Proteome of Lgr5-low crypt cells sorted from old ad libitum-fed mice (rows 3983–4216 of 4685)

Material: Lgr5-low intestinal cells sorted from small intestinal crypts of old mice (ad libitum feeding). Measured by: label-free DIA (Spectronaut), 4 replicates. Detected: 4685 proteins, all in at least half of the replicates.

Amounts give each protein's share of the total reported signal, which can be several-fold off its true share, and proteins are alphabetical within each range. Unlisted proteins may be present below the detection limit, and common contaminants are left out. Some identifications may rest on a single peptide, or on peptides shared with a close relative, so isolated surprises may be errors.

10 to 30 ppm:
gene,accession,name
Aars2,Q14CH7,"Alanine--tRNA ligase, mitochondrial"
Ablim1,Q8K4G5,Actin-binding LIM protein 1
Acap2,Q6ZQK5,"Arf-GAP with coiled-coil, ANK repeat and PH domain-containing protein 2"
Acot9,Q9R0X4,"Acyl-coenzyme A thioesterase 9, mitochondrial"
Aifm2,Q8BUE4,Ferroptosis suppressor protein 1
Akr1b8,P45377,Aldose reductase-related protein 2
Akr1c18,Q8K023,Aldo-keto reductase family 1 member C18
Aldh1l2,Q8K009,Mitochondrial 10-formyltetrahydrofolate dehydrogenase
Anapc5,Q8BTZ4,Anaphase-promoting complex subunit 5
Anapc7,Q9WVM3,Anaphase-promoting complex subunit 7
Ap1m1,P35585,AP-1 complex subunit mu-1
Ap4s1,Q9WVL1,AP-4 complex subunit sigma-1
Appl2,Q8K3G9,DCC-interacting protein 13-beta
Armt1,A6H630,Damage-control phosphatase ARMT1
Ascc3,E9PZJ8,Activating signal cointegrator 1 complex subunit 3
Ass1,P16460,Argininosuccinate synthase
Aurkb,O70126,Aurora kinase B
Bag5,Q8CI32,BAG family molecular chaperone regulator 5
Bcap29,Q61334,B-cell receptor-associated protein 29
Bckdhb,Q6P3A8,"2-oxoisovalerate dehydrogenase subunit beta, mitochondrial"
Bcl7a,Q9CXE2,B-cell CLL/lymphoma 7 protein family member A
Bin3,Q9JI08,Bridging integrator 3
Bola3,Q8CEI1,BolA-like protein 3
Brd4,Q9ESU6,Bromodomain-containing protein 4
Brd8,Q8R3B7,Bromodomain-containing protein 8
Ccdc93,Q7TQK5,Coiled-coil domain-containing protein 93
Ccna2,P51943,Cyclin-A2
Ccny,Q8BGU5,Cyclin-Y
Cdk4,P30285,Cyclin-dependent kinase 4
Cdkal1,Q91WE6,Threonylcarbamoyladenosine tRNA methylthiotransferase
Cebpg,P53568,CCAAT/enhancer-binding protein gamma
Cftr,P26361,Cystic fibrosis transmembrane conductance regulator
Chd1,P40201,Chromodomain-helicase-DNA-binding protein 1
Chmp2a,Q9DB34,Charged multivesicular body protein 2a
Clasp1,Q80TV8,CLIP-associating protein 1
Cmtr1,Q9DBC3,Cap-specific mRNA (nucleoside-2'-O-)-methyltransferase 1
Cnot11,Q9CWN7,CCR4-NOT transcription complex subunit 11
Cnot8,Q9D8X5,CCR4-NOT transcription complex subunit 8
Cnpy3,Q9DAU1,Protein canopy homolog 3
Cobl,Q5NBX1,Protein cordon-bleu
Commd4,Q9CQ02,COMM domain-containing protein 4
Coq8b,Q566J8,"Atypical kinase COQ8B, mitochondrial"
Cyp27a1,Q9DBG1,"Sterol 26-hydroxylase, mitochondrial"
Cyp2c55,Q9D816,Cytochrome P450 2C55
Dbr1,Q923B1,Lariat debranching enzyme
Dcp1a,Q91YD3,mRNA-decapping enzyme 1A
Dctn6,Q9WUB4,Dynactin subunit 6
Dda1,Q9D9Z5,DET1- and DDB1-associated protein 1
Ddx24,Q9ESV0,ATP-dependent RNA helicase DDX24
Dhcr24,Q8VCH6,Delta(24)-sterol reductase
Dimt1,Q9D0D4,Dimethyladenosine transferase
Dnaaf19,Q9D9P2,Dynein axonemal assembly factor 19
Dnajc17,Q91WT4,DnaJ homolog subfamily C member 17
Dnajc19,Q9CQV7,Mitochondrial import inner membrane translocase subunit TIM14
Dnmt3a,O88508,DNA (cytosine-5)-methyltransferase 3A
Dnph1,Q80VJ3,5-hydroxymethyl-dUMP N-hydrolase
Dock11,A2AF47,Dedicator of cytokinesis protein 11
Edem3,Q2HXL6,ER degradation-enhancing alpha-mannosidase-like protein 3
Eif2d,Q61211,Eukaryotic translation initiation factor 2D
Elf3,Q3UPW2,ETS-related transcription factor Elf-3
Elmo1,Q8BPU7,Engulfment and cell motility protein 1
Ep400,Q8CHI8,E1A-binding protein p400
Epm2aip1,Q8VEH5,EPM2A-interacting protein 1
Erbb2,P70424,Receptor tyrosine-protein kinase erbB-2
Espn,Q9ET47,Espin
Fam83b,Q0VBM2,Protein FAM83B
Fdx2,Q9CPW2,"Ferredoxin-2, mitochondrial"
Fhit,O89106,Bis(5'-adenosyl)-triphosphatase
Foxred1,Q3TQB2,FAD-dependent oxidoreductase domain-containing protein 1
Fyttd1,Q91Z49,UAP56-interacting factor
Ggh,Q9Z0L8,Gamma-glutamyl hydrolase
Golga1,Q9CW79,Golgin subfamily A member 1
Golga4,Q91VW5,Golgin subfamily A member 4
Gorasp1,Q91X51,Golgi reassembly-stacking protein 1
Gpr89,Q8BS95,Golgi pH regulator
Grcc10,O35127,Protein C10
Grk6/Grk5,O70293,G protein-coupled receptor kinase 6
Hax1,O35387,HCLS1-associated protein X-1
Hdac4,Q6NZM9,Histone deacetylase 4
Heatr5b,Q8C547,HEAT repeat-containing protein 5B
Hgh1,Q8C3I8,Protein HGH1 homolog
Hk1,P17710,Hexokinase-1
Hook2,Q7TMK6,Protein Hook homolog 2
Hsd17b7,O88736,3-keto-steroid reductase/17-beta-hydroxysteroid dehydrogenase 7
Ier3ip1,Q9CR20,Immediate early response 3-interacting protein 1
Ifih1,Q8R5F7,Interferon-induced helicase C domain-containing protein 1
Ints2,Q80UK8,Integrator complex subunit 2
Ipo8,Q7TMY7,Importin-8
Irak4,Q8R4K2,Interleukin-1 receptor-associated kinase 4
Ireb2,Q811J3,Iron-responsive element-binding protein 2
Itga1,Q3V3R4,Integrin alpha-1
Jtb,O88824,Protein JTB
Kat8,Q9D1P2,Histone acetyltransferase KAT8
Klhdc4,Q921I2,Kelch domain-containing protein 4
Lactb,Q9EP89,"Serine beta-lactamase-like protein LACTB, mitochondrial"
Lmtk2,Q3TYD6,Serine/threonine-protein kinase LMTK2
Ltn1,Q6A009,E3 ubiquitin-protein ligase listerin
Maea,Q4VC33,E3 ubiquitin-protein transferase MAEA
Man1b1,A2AJ15,"Endoplasmic reticulum mannosyl-oligosaccharide 1,2-alpha-mannosidase"
Map1s,Q8C052,Microtubule-associated protein 1S
Mdc1,Q5PSV9,Mediator of DNA damage checkpoint protein 1
Med4,Q9CQA5,Mediator of RNA polymerase II transcription subunit 4
Mmp14,P53690,Matrix metalloproteinase-14
Morf4l1,P60762,Mortality factor 4-like protein 1
Mospd2,Q9CWP6,Motile sperm domain-containing protein 2
Mre11,Q61216,Double-strand break repair protein MRE11
Mrm3,Q5ND52,"rRNA methyltransferase 3, mitochondrial"
Mrps18c,Q8R2L5,Small ribosomal subunit protein bS18m
Msmo1,Q9CRA4,Methylsterol monooxygenase 1
Msto1,Q2YDW2,Protein misato homolog 1
Mtmr12,Q80TA6,Myotubularin-related protein 12
Mto1,Q923Z3,"5-taurinomethyluridine-[tRNA] synthase subunit MTO1, mitochondrial"
Mtrf1l,Q8BJU9,"Peptide chain release factor 1-like, mitochondrial"
Myd88,P22366,Myeloid differentiation primary response protein MyD88
Nbeal2,Q6ZQA0,Neurobeachin-like protein 2
Ndufaf5,A2APY7,"Arginine-hydroxylase NDUFAF5, mitochondrial"
Nek9,Q8K1R7,Serine/threonine-protein kinase Nek9
Ngef,Q8CHT1,Ephexin-1
Ngly1,Q9JI78,Peptide-N(4)-(N-acetyl-beta-glucosaminyl)asparagine amidase
Nhlrc3,Q8CCH2,NHL repeat-containing protein 3
Nhsl3,A2A7S8,NHS-like protein 3
Nlrc4,Q3UP24,NLR family CARD domain-containing protein 4
Nol9,Q3TZX8,Polynucleotide 5'-hydroxyl-kinase NOL9
Nsd3,Q6P2L6,Histone-lysine N-methyltransferase NSD3
Nt5dc1,Q8C5P5,5'-nucleotidase domain-containing protein 1
Nubp2,Q9R061,Cytosolic Fe-S cluster assembly factor NUBP2
Oasl2,Q9Z2F2,2'-5'-oligoadenylate synthase-like protein 2
Ormdl3,Q9CPZ6,ORM1-like protein 3
Osbpl2,Q8BX94,Oxysterol-binding protein-related protein 2
Otud4,B2RRE7,OTU domain-containing protein 4
Oxr1,Q4KMM3,Oxidation resistance protein 1
P01648,P01648,Ig kappa chain V-V region HP 91A3
Pank3,Q8R2W9,Pantothenate kinase 3
Panx1,Q9JIP4,Pannexin-1
Paxbp1,P58501,PAX3- and PAX7-binding protein 1
Pclaf,Q9CQX4,PCNA-associated factor
Pcm1,Q9R0L6,Pericentriolar material 1 protein
Pde2a,Q922S4,"cGMP-dependent 3',5'-cyclic phosphodiesterase"
Pdss2,Q33DR3,All trans-polyprenyl-diphosphate synthase PDSS2
Pex5,O09012,Peroxisomal targeting signal 1 receptor
Phax,Q9JJT9,Phosphorylated adapter RNA export protein
Pheta1,Q8BH49,Sesquipedalian-1
Pir,Q9D711,Pirin
Plcd1,Q8R3B1,"1-phosphatidylinositol 4,5-bisphosphate phosphodiesterase delta-1"
Plekha2,Q9ERS5,Pleckstrin homology domain-containing family A member 2
Pnkd,Q69ZP3,Probable thioesterase PNKD
Poglut1,Q8BYB9,Protein O-glucosyltransferase 1
Polr2j,O08740,DNA-directed RNA polymerase II subunit RPB11
Pom121,Q8K3Z9,Nuclear envelope pore membrane protein POM 121
Ppp3cb,P48453,Serine/threonine-protein phosphatase 2B catalytic subunit beta isoform
Ppt2,O35448,Lysosomal thioesterase PPT2
Prickle2,Q80Y24,Prickle-like protein 2
Ptprf,A2A8L5,Receptor-type tyrosine-protein phosphatase F
Ptrhd1,D3Z4S3,Putative peptidyl-tRNA hydrolase PTRHD1
Pus10,Q9D3U0,tRNA pseudouridine synthase Pus10
Pyurf,Q9D1C3,"Protein preY, mitochondrial"
Q3TQI7,Q3TQI7,Splicing factor C9orf78 homolog
Q5EBG8,Q5EBG8,Uncharacterized protein C1orf50 homolog
Q9D937,Q9D937,Uncharacterized protein C11orf98 homolog
Rab3gap1,Q80UJ7,Rab3 GTPase-activating protein catalytic subunit
Rab43,Q8CG50,Ras-related protein Rab-43
Rabep2,Q91WG2,Rab GTPase-binding effector protein 2
Ralgapb,Q8BQZ4,Ral GTPase-activating protein subunit beta
Rap2c,Q8BU31,Ras-related protein Rap-2c
Rbm7,Q9CQT2,RNA-binding protein 7
Rbp7,Q9EPC5,Retinoid-binding protein 7
Rcc1l,Q9CYF5,RCC1-like G exchanging factor-like protein
Relch,Q148V7,RAB11-binding protein RELCH
Reps1/Reps2,O54916,RalBP1-associated Eps domain-containing protein 1
Rimoc1,Q8BR90,RAB7A-interacting MON1-CCZ1 complex subunit 1
Rnasel,Q05921,2-5A-dependent ribonuclease
Rngtt,O55236,mRNA-capping enzyme
Rpap3,Q9D706,RNA polymerase II-associated protein 3
Rpp38,Q80UU2,Ribonuclease P protein subunit p38
Rufy1,Q8BIJ7,RUN and FYVE domain-containing protein 1
Rufy3,Q9D394,Protein RUFY3
Rybp,Q8CCI5,RING1 and YY1-binding protein
Saysd1,Q8K190,SAYSvFN domain-containing protein 1
Sec16b,Q91XT4,Protein transport protein Sec16B
Septin8,Q8CHH9,Septin-8
Serpinb5,P70124,Serpin B5
Sfxn2,Q925N2,Sideroflexin-2
Sh2d6,Q9D413,SH2 domain-containing protein 6
Sh3glb2,Q8R3V5,Endophilin-B2
Slc1a4,O35874,Neutral amino acid transporter A
Slc30a5,Q8R4H9,Proton-coupled zinc antiporter SLC30A5
Slc38a10,Q5I012,Solute carrier family 38 member 10
Slc3a1,Q91WV7,Amino acid transporter heavy chain SLC3A1
Slc51b,Q80WK2,Organic solute transporter subunit beta
Smug1,Q6P5C5,Single-strand selective monofunctional uracil DNA glycosylase
Smyd2,Q8R5A0,N-lysine methyltransferase SMYD2
Snapin,Q9Z266,SNARE-associated protein Snapin
Sorl1,O88307,Sortilin-related receptor
Stard4,Q99JV5,StAR-related lipid transfer protein 4
Stk3,Q9JI10,Serine/threonine-protein kinase 3
Stk4,Q9JI11,Serine/threonine-protein kinase 4
Styk1,Q6J9G1,Tyrosine-protein kinase STYK1
Tbc1d4,Q8BYJ6,TBC1 domain family member 4
Tbc1d8b,A3KGB4,TBC1 domain family member 8B
Tbk1,Q9WUN2,Serine/threonine-protein kinase TBK1
Ten1,Q9D7K2,CST complex subunit TEN1
Terf2,O35144,Telomeric repeat-binding factor 2
Tex10,Q3URQ0,Testis-expressed protein 10
Thoc7,Q7TMY4,THO complex subunit 7 homolog
Tom1,O88746,Target of Myb1 membrane trafficking protein
Tom1l2,Q5SRX1,TOM1-like protein 2
Top3b,Q9Z321,DNA topoisomerase 3-beta-1
Tox4,Q8BU11,TOX high mobility group box family member 4
Trim2,Q9ESN6,Tripartite motif-containing protein 2
Trim33,Q99PP7,E3 ubiquitin-protein ligase TRIM33
Ttc9c,Q810A3,Tetratricopeptide repeat protein 9C
Uqcc2,Q9CQY6,Ubiquinol-cytochrome c reductase complex assembly factor 2
Urah,Q9CRB3,5-hydroxyisourate hydrolase
Uri1,Q3TLD5,Unconventional prefoldin RPB5 interactor
Usp48,Q3V0C5,Ubiquitin carboxyl-terminal hydrolase 48
Vps28,Q9D1C8,Vacuolar protein sorting-associated protein 28 homolog
Vps35l,Q8BWQ6,VPS35 endosomal protein-sorting factor-like
Wwp2,Q9DBH0,NEDD4-like E3 ubiquitin-protein ligase WWP2
Yipf2,Q99LP8,Protein YIPF2
Yipf6,Q8BR70,Protein YIPF6
Zfpm1,O35615,Zinc finger protein ZFPM1
Zhx3,Q8C0Q2,Zinc fingers and homeoboxes protein 3
Znf280c,Q6P3Y5,Zinc finger protein 280C
Zranb2,Q9R020,Zinc finger Ran-binding domain-containing protein 2

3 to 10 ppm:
symbol,accession,protein
Dnajc1,Q61712,DnaJ homolog subfamily C member 1
Gstm7,Q80W21,Glutathione S-transferase Mu 7
Man1a2,P39098,"Mannosyl-oligosaccharide 1,2-alpha-mannosidase IB"
Pea15,Q62048,Astrocytic phosphoprotein PEA-15
Pex11g,Q6P6M5,Peroxisomal membrane protein 11C
Pias1,O88907,E3 SUMO-protein ligase PIAS1
Tssc4,Q9JHE7,U5 small nuclear ribonucleoprotein TSSC4
Ube4b,Q9ES00,Ubiquitin conjugation factor E4 B
Znf512,Q69Z99,Zinc finger protein 512
Zng1,Q8VEH6,Zinc-regulated GTPase metalloprotein activator 1